Title: Ferritin-2, chloroplastic (Q94IC4) in Glycine max

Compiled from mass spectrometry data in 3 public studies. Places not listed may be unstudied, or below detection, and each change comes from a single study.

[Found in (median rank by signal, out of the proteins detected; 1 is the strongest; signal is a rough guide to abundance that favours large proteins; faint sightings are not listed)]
• tofu	rank 520 of 1300 (1 study)
• miso (microbial community with Glycine max)	rank 540 of 1200 (1 study)
• leaf	rank 690 of 1800 (2 studies, 390 to 1000)
• tempeh (microbial community with Glycine max)	rank 570 of 1100 (1 study)

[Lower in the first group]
• low phosphate vs high phosphate — first trifoliate leaves of soybean (Williams 82) seedlings grown hydroponically — 5.3x (n=3)